Coiled-coil domain containing 91 (CCDC91) in Bos taurus

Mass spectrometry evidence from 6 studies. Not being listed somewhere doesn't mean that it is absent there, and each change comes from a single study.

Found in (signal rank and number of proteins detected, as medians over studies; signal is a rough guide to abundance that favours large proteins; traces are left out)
* testis; rank 1700 of 4400 (1 study)
* submandibular gland; rank 1800 of 3100 (1 study)
* arcuate nucleus; rank 2700 of 4300 (1 study)
* myoblasts; rank 2900 of 4800 (1 study)
* kidney; rank 3600 of 5200 (1 study)

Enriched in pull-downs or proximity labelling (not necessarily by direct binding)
* immunoprecipitates from bovine testis | anti-alpha4s pull-down vs OX8 control antibody pull-down | 13× (n=4)